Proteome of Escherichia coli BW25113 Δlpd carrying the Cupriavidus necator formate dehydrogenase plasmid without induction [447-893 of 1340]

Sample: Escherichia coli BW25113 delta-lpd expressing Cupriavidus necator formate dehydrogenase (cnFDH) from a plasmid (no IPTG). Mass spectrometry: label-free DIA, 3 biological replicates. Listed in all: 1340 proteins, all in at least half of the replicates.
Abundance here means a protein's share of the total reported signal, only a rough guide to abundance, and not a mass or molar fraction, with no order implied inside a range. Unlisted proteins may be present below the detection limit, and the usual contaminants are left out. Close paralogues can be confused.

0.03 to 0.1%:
- Acetate kinase (ackA)
- ATP synthase subunit c (atpE)
- Outer membrane protein assembly factor BamD (bamD)
- Transcriptional regulatory protein CpxR (cpxR)
- Dipeptide transport ATP-binding protein DppD (dppD)
- ATP phosphoribosyltransferase (hisG)
- Dihydroxy-acid dehydratase (ilvD)
- Cystathionine gamma-synthase (metB)
- Penicillin-binding protein 1B (mrcB)
- CDP-diacylglycerol--serine O-phosphatidyltransferase (pssA)
- Uncharacterized protein YciO (yciO)

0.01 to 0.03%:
- Isocitrate dehydrogenase kinase/phosphatase (aceK)
- Multidrug efflux pump subunit AcrB (acrB)
- Cation/acetate symporter ActP (actP)
- Glutamate-pyruvate aminotransferase AlaA (alaA)
- Glutamate-pyruvate aminotransferase AlaC (alaC)
- AMP nucleosidase (amn)
- Acetylglutamate kinase (argB)
- Acetylornithine/succinyldiaminopimelate aminotransferase (argD)
- Acetylornithine deacetylase (argE)
- Argininosuccinate lyase (argH)
- Ornithine carbamoyltransferase chain I (argI)
- 3-phosphoshikimate 1-carboxyvinyltransferase (aroA)
- Chorismate synthase (aroC)
- Shikimate kinase 1 (aroK)
- ABC transporter arginine-binding protein 1 (artJ)
- Aspartate--ammonia ligase (asnA)
- Asparagine synthetase B [glutamine-hydrolyzing] (asnB)
- FMN-dependent NADH-azoreductase (azoR)
- Outer membrane protein assembly factor BamB (bamB)
- Outer membrane protein assembly factor BamC (bamC)
- Putative peroxiredoxin bcp (bcp)
- NAD/NADP-dependent betaine aldehyde dehydrogenase (betB)
- High-affinity choline transport protein (betT)
- Periplasmic beta-glucosidase (bglX)
- ATP-dependent dethiobiotin synthetase BioD 1 (bioD1)
- Vitamin B12 transport periplasmic protein BtuE (btuE)
- Curved DNA-binding protein (cbpA)
- Colicin I receptor (cirA)
- Cardiolipin synthase (cls)
- Coenzyme A biosynthesis bifunctional protein CoaBC (coaBC)
- Magnesium transport protein CorA (corA)
- 2',3'-cyclic-nucleotide 2'-phosphodiesterase/3'-nucleotidase (cpdB)
- Catabolite repressor/activator (cra)
- Protein CsiD (csiD)
- D-serine/D-alanine/glycine transporter (cycA)
- Sulfate/thiosulfate import ATP-binding protein CysA (cysA)
- HTH-type transcriptional regulator CysB (cysB)
- Sulfate adenylyltransferase subunit 2 (cysD)
- Serine acetyltransferase (cysE)
- Phosphoadenosine phosphosulfate reductase (cysH)
- Cysteine synthase B (cysM)
- 3'(2'),5'-bisphosphate nucleotidase CysQ (cysQ)
- Cysteine--tRNA ligase (cysS)
- Alanine racemase, catabolic (dadX)
- Protein DamX (damX)
- D-cysteine desulfhydrase (dcyD)
- D-alanine--D-alanine ligase B (ddlB)
- ATP-dependent RNA helicase DeaD (deaD)
- Periplasmic serine endoprotease DegP (degP)
- Periplasmic pH-dependent serine endoprotease DegQ (degQ)
- Thymidine phosphorylase (deoA)
- PTS-dependent dihydroxyacetone kinase, dihydroxyacetone-binding subunit DhaK (dhaK)
- 2,5-diketo-D-gluconic acid reductase A (dkgA)
- RNA polymerase-binding transcription factor DksA (dksA)
- Chromosomal replication initiator protein DnaA (dnaA)
- Chaperone protein DnaJ (dnaJ)
- DNA polymerase III subunit beta (dnaN)
- Dipeptide transport system permease protein DppB (dppB)
- Dipeptide transport ATP-binding protein DppF (dppF)
- Thiol:disulfide interchange protein DsbA (dsbA)
- 1-deoxy-D-xylulose-5-phosphate synthase (dxs)
- Entericidin B (ecnB)
- Elongation factor P (efp)
- Enhancing lycopene biosynthesis protein 2 (elbB)
- Isochorismatase (entB)
- era
- Malonyl CoA-acyl carrier protein transacylase (fabD)
- 3-hydroxyacyl-[acyl-carrier-protein] dehydratase FabZ (fabZ)
- 2,4-dienoyl-CoA reductase (fadH)
- 3-ketoacyl-CoA thiolase (fadI)
- Fatty acid oxidation complex subunit alpha (fadJ)
- Long-chain fatty acid transport protein (fadL)
- Sulfur carrier protein FdhD (fdhD)
- NAD-dependent formate dehydrogenase gamma subunit (fdsG)
- Ferrichrome-iron receptor (fhuA)
- Probable adenosine monophosphate-protein transferase fic (fic)
- Flavodoxin-1 (fldA)
- Antigen 43 (flu)
- Bifunctional protein FolD (folD)
- D-erythro-7,8-dihydroneopterin triphosphate epimerase (folX)
- Fumarate reductase flavoprotein subunit (frdA)
- NAD(P)H-flavin reductase (fre)
- S-(hydroxymethyl)glutathione dehydrogenase (frmA)
- Ferritin-1 (ftnA)
- Cell division protein FtsA (ftsA)
- Lactaldehyde reductase (fucO)
- Fumarate hydratase class II (fumC)
- Ferric uptake regulation protein (fur)
- UDP-glucose 4-epimerase (galE)
- Galactokinase (galK)
- Aldose 1-epimerase (galM)
- Aminomethyltransferase (gcvT)
- Glyoxylate/hydroxypyruvate reductase A (ghrA)
- Glyoxylate/hydroxypyruvate reductase B (ghrB)
- Glycogen debranching enzyme (glgX)
- Glucokinase (glk)
- Transcriptional regulatory protein GlrR (glrR)
- Glycine--tRNA ligase alpha subunit (glyQ)
- Guanylate kinase (gmk)
- Glutathione reductase (gor)
- Glycerol-3-phosphate dehydrogenase (gpsA)
- Transcription elongation factor GreA (greA)
- Glutaredoxin-4 (grxD)
- Glutamate--cysteine ligase (gshA)
- Glutathione synthetase (gshB)
- GMP reductase (guaC)
- Delta-aminolevulinic acid dehydratase (hemB)
- Porphobilinogen deaminase (hemC)
- Uroporphyrinogen decarboxylase (hemE)
- Putative uroporphyrinogen-III C-methyltransferase (hemX)
- Protein HemY (hemY)
- hflX
- Histidine biosynthesis bifunctional protein HisB (hisB)
- Histidine-binding periplasmic protein (hisJ)
- Ribosome hibernation promoting factor (hpf)
- ATP-dependent RNA helicase HrpA (hrpA)
- Chaperone protein HscA (hscA)
- Protease HtpX (htpX)
- Integration host factor subunit alpha (ihfA)
- Integration host factor subunit beta (ihfB)
- Branched-chain-amino-acid aminotransferase (ilvE)
- Acetolactate synthase isozyme 3 small subunit (ilvH)
- Translation initiation factor IF-1 (infA)
- HTH-type transcriptional regulator IscR (iscR)
- Iron-sulfur cluster assembly scaffold protein IscU (iscU)
- Farnesyl diphosphate synthase (ispA)
- 4-hydroxy-3-methylbut-2-en-1-yl diphosphate synthase (ispG)
- Inhibitor of vertebrate lysozyme (ivy)
- Transcriptional regulator KdgR (kdgR)
- 3-deoxy-manno-octulosonate cytidylyltransferase (kdsB)
- Alpha-ketoglutarate permease (kgtP)
- Maltoporin (lamB)
- D-lactate dehydrogenase (ldhA)
- Signal peptidase I (lepB)
- DNA ligase (ligA)
- Leucine-specific-binding protein (livK)
- Outer-membrane lipoprotein LolB (lolB)
- Lipopolysaccharide export system ATP-binding protein LptB (lptB)
- LPS-assembly protein LptD (lptD)
- UDP-3-O-(3-hydroxymyristoyl)glucosamine N-acyltransferase (lpxD)
- Autoinducer 2-binding protein LsrB (lsrB)
- Uncharacterized aldolase LsrF (lsrF)
- Low specificity L-threonine aldolase (ltaE)
- S-ribosylhomocysteine lyase (luxS)
- Fructokinase (mak)
- Mannose-6-phosphate isomerase (manA)
- Mannose permease IID component (manZ)
- Glucans biosynthesis protein D (mdoD)
- 1,4-Dihydroxy-2-naphthoyl-CoA synthase (menB)
- 5,10-methylenetetrahydrofolate reductase (metF)
- Galactose/methyl galactoside import ATP-binding protein MglA (mglA)
- Methylglyoxal synthase (mgsA)
- (Dimethylallyl)adenosine tRNA methylthiotransferase MiaB (miaB)
- Cell division topological specificity factor (minE)
- MltA-interacting protein (mipA)
- Probable phospholipid-binding lipoprotein MlaA (mlaA)
- tRNA modification GTPase MnmE (mnmE)
- Molybdopterin molybdenumtransferase (moeA)
- Periplasmic murein peptide-binding protein (mppA)
- Free methionine-R-sulfoxide reductase (msrC)
- Acidic protein MsyB (msyB)
- Protein MtfA (mtfA)
- 5'-methylthioadenosine/S-adenosylhomocysteine nucleosidase (mtnN)
- UDP-N-acetylglucosamine 1-carboxyvinyltransferase (murA)
- UDP-N-acetylmuramoyl-L-alanyl-D-glutamate--2,6-diaminopimelate ligase (murE)
- Nicotinate-nucleotide pyrophosphorylase [carboxylating] (nadC)
- Glucosamine-6-phosphate deaminase (nagB)
- PTS system N-acetylglucosamine-specific EIICBA component (nagE)
- Nitrate/nitrite response regulator protein NarL (narL)
- NADH dehydrogenase (ndh)
- Oxygen-insensitive NAD(P)H nitroreductase (nfnB)
- Fe/S biogenesis protein NfuA (nfuA)
- Lipoprotein 28 (nlpA)
- Bifunctional NAD(P)H-hydrate repair enzyme Nnr (nnr)
- Ribonucleoside-diphosphate reductase 1 subunit beta (nrdB)
- NADH-quinone oxidoreductase subunit B (nuoB)
- obgE
- Putative osmoprotectant uptake system substrate-binding protein OsmF (osmF)
- Trehalose-6-phosphate phosphatase (otsB)
- 3-methyl-2-oxobutanoate hydroxymethyltransferase (panB)
- DNA topoisomerase 4 subunit A (parC)
- DNA topoisomerase 4 subunit B (parE)
- Pyridoxine 5'-phosphate synthase (pdxJ)
- Peptidase T (pepT)
- Nicotinate phosphoribosyltransferase (pncB)
- Spermidine/putrescine import ATP-binding protein PotA (potA)
- Peptidyl-prolyl cis-trans isomerase A (ppiA)
- Polyphosphate kinase (ppk)
- Tail-specific protease (prc)
- Peptide chain release factor 3 (prfC)
- Glutamate 5-kinase (proB)
- ProP effector (proQ)
- Glycine betaine/L-proline transport ATP-binding protein ProV (proV)
- Glycine betaine/L-proline transport system permease protein ProW (proW)
- Glycine betaine-binding periplasmic protein (proX)
- Phosphatidylserine decarboxylase proenzyme (psd)
- Phosphate-binding protein PstS (pstS)
- PTS system glucose-specific EIICB component (ptsG)
- Phosphoenolpyruvate-protein phosphotransferase PtsP (ptsP)
- Phosphoribosylamine--glycine ligase (purD)
- Amidophosphoribosyltransferase (purF)
- Phosphoribosylformylglycinamidine cyclo-ligase (purM)
- Formyltetrahydrofolate deformylase (purU)
- Dihydroorotate dehydrogenase (quinone) (pyrD)
- Uridylate kinase (pyrH)
- Protein QmcA (qmcA)
- RNA polymerase-associated protein RapA (rapA)
- Ribosome-binding factor A (rbfA)
- Transcriptional regulatory protein RcsB (rcsB)
- Recombination-associated protein RdgC (rdgC)
- dTDP-glucose 4,6-dehydratase 1 (rfbB)
- Riboflavin synthase (ribC)
- 6,7-dimethyl-8-ribityllumazine synthase (ribE)
- Ribosomal RNA large subunit methyltransferase K/L (rlmL)
- Right origin-binding protein (rob)
- Ribulose-phosphate 3-epimerase (rpe)
- 50S ribosomal protein L27 (rpmA)
- 50S ribosomal protein L29 (rpmC)
- 50S ribosomal protein L32 (rpmF)
- 50S ribosomal protein L33 (rpmG)
- DNA-directed RNA polymerase subunit omega (rpoZ)
- 30S ribosomal protein S14 (rpsN)
- Regulator of ribonuclease activity A (rraA)
- Ribosomal RNA small subunit methyltransferase H (rsmH)
- Ribosomal small subunit pseudouridine synthase A (rsuA)
- Succinate dehydrogenase cytochrome b556 subunit (sdhC)
- Succinate dehydrogenase hydrophobic membrane anchor subunit (sdhD)
- Protein-export protein SecB (secB)
- Protein translocase subunit SecY (secY)
- Selenocysteine-specific elongation factor (selB)
- Selenide, water dikinase (selD)
- Chaperone protein Skp (skp)
- Soluble lytic murein transglycosylase (slt)
- N-methyl-L-tryptophan oxidase (solA)
- Agmatinase (speB)
- ATP-dependent RNA helicase SrmB (srmB)
- Single-stranded DNA-binding protein (ssb)
- 3-mercaptopyruvate sulfurtransferase (sseA)
- Serine/threonine transporter SstT (sstT)
- DNA-binding protein StpA (stpA)
- Probable ATP-dependent transporter SufC (sufC)
- Inositol-1-monophosphatase (suhB)
- Protein tas (tas)
- Tellurite methyltransferase (tehB)
- Acyl-CoA thioesterase 2 (tesB)
- Thiamine-binding periplasmic protein (thiB)
- Hydroxymethylpyrimidine/phosphomethylpyrimidine kinase (thiD)
- Thiamine-phosphate synthase (thiE)
- Sulfur carrier protein ThiS adenylyltransferase (thiF)
- Thiazole synthase (thiG)
- Homoserine kinase (thrB)
- Protein TldD (tldD)
- Tryptophan synthase alpha chain (trpA)
- Tryptophan biosynthesis protein TrpCF (trpC)
- Bifunctional protein TrpGD (trpGD)
- Thioredoxin-1 (trxA)
- Nucleoside-specific channel-forming protein tsx (tsx)
- 3-octaprenyl-4-hydroxybenzoate carboxy-lyase (ubiD)
- Ubiquinone/menaquinone biosynthesis C-methyltransferase UbiE (ubiE)
- 2-octaprenyl-3-methyl-6-methoxy-1,4-benzoquinol hydroxylase (ubiF)
- Oxidoreductase UcpA (ucpA)
- sn-glycerol-3-phosphate-binding periplasmic protein UgpB (ugpB)
- USG-1 protein (usg)
- Universal stress protein F (uspF)
- Universal stress protein G (uspG)
- UvrABC system protein B (uvrB)
- DNA helicase II (uvrD)
- Beta-1,6-galactofuranosyltransferase WbbI (wbbI)
- Chain length determinant protein (wzzB)
- UPF0325 protein YaeH (yaeH)
- UPF0092 membrane protein YajC (yajC)
- Uncharacterized lipoprotein YajG (yajG)
- Putative GTP cyclohydrolase 1 type 2 (ybgI)
- Putative acyl-CoA thioester hydrolase YbhC (ybhC)
- Uncharacterized protein YbiB (ybiB)
- Probable L,D-transpeptidase YbiS (ybiS)
- Uncharacterized ABC transporter ATP-binding protein YbiT (ybiT)
- Uncharacterized protein YcaC (ycaC)
- Uncharacterized protein YccU (yccU)
- Maf-like protein YceF (yceF)
- 50S ribosomal protein L16 arginine hydroxylase (ycfD)
- UPF0227 protein YcfP (ycfP)
- Ribosome-binding ATPase YchF (ychF)
- Putative oxidoreductase YdbC (ydbC)
- Uncharacterized protein YdcJ (ydcJ)
- Uncharacterized lipoprotein YdcL (ydcL)
- Putative ABC transporter periplasmic-binding protein YdcS (ydcS)
- Uncharacterized sulfatase YdeN (ydeN)
- Oxidoreductase YdhF (ydhF)
- Uncharacterized protein YdhS (ydhS)
- Uncharacterized symporter YdjN (ydjN)
- Putative glucose-6-phosphate 1-epimerase (yeaD)
- Uncharacterized lipoprotein YeaY (yeaY)
- UPF0265 protein YeeX (yeeX)
- Uncharacterized protease YegQ (yegQ)
- S-formylglutathione hydrolase YeiG (yeiG)
- Nucleoid-associated protein YejK (yejK)
- Sugar phosphatase YfbT (yfbT)
- Uncharacterized tRNA/rRNA methyltransferase YfiF (yfiF)
- Uncharacterized protein YfiQ (yfiQ)
- Uncharacterized protein YgaM (ygaM)
- Uncharacterized protein YggE (yggE)
- Probable Fe(2+)-trafficking protein (yggX)
- Uncharacterized oxidoreductase YghA (yghA)
- Disulfide-bond oxidoreductase YghU (yghU)
- Probable quinol monooxygenase YgiN (ygiN)
- UPF0042 nucleotide-binding protein YhbJ (yhbJ)
- Uncharacterized protein YhbW (yhbW)
- Protein YhgF (yhgF)
- Uncharacterized protein YhiI (yhiI)
- Uncharacterized protein YhjG (yhjG)
- Uncharacterized GST-like protein YibF (yibF)
- UPF0701 protein YicC (yicC)
- Uncharacterized protein YicH (yicH)
- Uncharacterized protein YieF (yieF)
- Uncharacterized protein YiiD (yiiD)
- Uncharacterized protein YjgR (yjgR)
- Uncharacterized GTP-binding protein YjiA (yjiA)
- Uncharacterized protein YniA (yniA)
- RutC family protein YoaB (yoaB)
- Uncharacterized protein YraP (yraP)
- Putative carboxymethylenebutenolidase (ysgA)
- ABC transporter periplasmic-binding protein YtfQ (ytfQ)

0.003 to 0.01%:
- Biotin carboxyl carrier protein of acetyl-CoA carboxylase (accB)
- Putative acyl-CoA dehydrogenase AidB (aidB)
- Adenine phosphoribosyltransferase (apt)
- L-arabinose-binding periplasmic protein (araF)
- Arginine transport ATP-binding protein ArtP (artP)
- Valine--pyruvate aminotransferase (avtA)
- Outer membrane lipoprotein Blc (blc)
- Cytidine deaminase (cdd)
- NAD-dependent protein deacylase (cobB)
- Magnesium and cobalt efflux protein CorC (corC)
- Sigma factor-binding protein Crl (crl)
- Cold shock-like protein CspD (cspD)
- Carbon storage regulator (csrA)
- Protein DcrB (dcrB)
- D-alanine--D-alanine ligase A (ddlA)
- Enterobactin synthase component E (entE)
- Enterobactin synthase component F (entF)
- Probable L,D-transpeptidase ErfK/SrfK (erfK)
- Positive transcription regulator EvgA (evgA)
- Long-chain-fatty-acid--CoA ligase (fadD)
- Long-chain acyl-CoA thioesterase FadM (fadM)
- Protein FdhE (fdhE)
- Fumarate and nitrate reduction regulatory protein (fnr)
- Esterase FrsA (frsA)
- Bifunctional protein GlmU (glmU)
- Nitrogen regulatory protein P-II 1 (glnB)
- Glutamine transport ATP-binding protein GlnQ (glnQ)
- Protein GnsB (gnsB)
- 2,3-bisphosphoglycerate-independent phosphoglycerate mutase (gpmI)
- Xanthine phosphoribosyltransferase (gpt)
- Glutaredoxin-3 (grxC)
- Glutathione-binding protein GsiB (gsiB)
- Acid stress chaperone HdeB (hdeB)
- Hypoxanthine phosphoribosyltransferase (hpt)
- 33 kDa chaperonin (hslO)
- Chromosome initiation inhibitor (iciA)
- L-2-hydroxyglutarate oxidase LhgO (lhgO)
- Lipoyl synthase (lipA)
- Penicillin-binding protein activator LpoB (lpoB)
- Diaminopimelate decarboxylase (lysA)
- Methionine import ATP-binding protein MetN (metN)
- Cyclic pyranopterin monophosphate synthase accessory protein (moaC)
- Putative molybdenum transport ATP-binding protein ModF (modF)
- Protein mrp (mrp)
- Lipid A export ATP-binding/permease protein MsbA (msbA)
- Large-conductance mechanosensitive channel (mscL)
- Peptide methionine sulfoxide reductase MsrA (msrA)
- Chromosome partition protein MukE (mukE)
- UDP-N-acetylmuramoylalanine--D-glutamate ligase (murD)
- UDP-N-acetylglucosamine--N-acetylmuramyl-(pentapeptide) pyrophosphoryl-undecaprenol N-acetylglucosamine transferase (murG)
- Endonuclease V (nfi)
- Lipoprotein NlpI (nlpI)
- NADH-quinone oxidoreductase subunit H (nuoH)
- NADH-quinone oxidoreductase subunit I (nuoI)
- N utilization substance protein B (nusB)
- Putrescine aminotransferase (patA)
- Pyridoxine/pyridoxamine 5'-phosphate oxidase (pdxH)
- Phosphate acyltransferase (plsX)
- 50S ribosomal protein L3 glutamine methyltransferase (prmB)
- Pyrroline-5-carboxylate reductase (proC)
- Nitrogen regulatory protein (ptsN)
- Orotidine 5'-phosphate decarboxylase (pyrF)
- Phosphotransferase RcsD (rcsD)
- GTP pyrophosphokinase (relA)
- Ribosomal large subunit pseudouridine synthase B (rluB)
- 50S ribosomal protein L31 (rpmE)
- RNA polymerase sigma factor RpoS (rpoS)
- Sigma-E factor regulatory protein RseB (rseB)
- Ribosomal RNA small subunit methyltransferase B (rsmB)
- L-seryl-tRNA(Sec) selenium transferase (selA)
- Probable protease SohB (sohB)
- Spermidine synthase (speE)
- Hydroxyethylthiazole kinase (thiM)
- tRNA (cytidine/uridine-2'-O-)-methyltransferase TrmJ (trmJ)
- UvrABC system protein C (uvrC)
- Uronate isomerase (uxaC)
- Mannonate dehydratase (uxuA)
- Exodeoxyribonuclease III (xthA)
- Inner membrane protein YbaL (ybaL)
- Uncharacterized protein YbbN (ybbN)
- Methionine aminotransferase (ybdL)
- UPF0250 protein YbeD (ybeD)
- Uncharacterized protein YbgK (ybgK)
- UPF0194 membrane protein YbhG (ybhG)
- Uncharacterized protein YcbL (ycbL)
- Probable phosphatase YcdX (ycdX)
- Protein YchN (ychN)
- Protein YciF (yciF)
- Uncharacterized protein YciW (yciW)
- Protein YdcF (ydcF)
- Uncharacterized protein YdhQ (ydhQ)
- Uncharacterized protein YeaK (yeaK)
- Probable transcriptional regulatory protein YebC (yebC)
- Uncharacterized protein YebV (yebV)
- Uncharacterized lipoprotein YedD (yedD)
- Probable deferrochelatase/peroxidase YfeX (yfeX)
- UPF0001 protein YggS (yggS)
- Putative acid--amine ligase YgiC (ygiC)
- Protein YgiW (ygiW)
- Protein YhfA (yhfA)
- Uncharacterized oxidoreductase YhhX (yhhX)
- Uncharacterized protein YiaF (yiaF)
- Uncharacterized protein YibN (yibN)
- O-acetyl-ADP-ribose deacetylase (ymdB)
- 2-deoxyglucose-6-phosphate phosphatase (yniC)
- UPF0301 protein YqgE (yqgE)
- Alcohol dehydrogenase YqhD (yqhD)
- Inner membrane protein YqjE (yqjE)
- Glutathionyl-hydroquinone reductase YqjG (yqjG)
- NADPH-dependent ferric-chelate reductase (yqjH)
- Cell division protein ZapD (zapD)
- Cell division protein ZipA (zipA)
- High-affinity zinc uptake system protein ZnuA (znuA)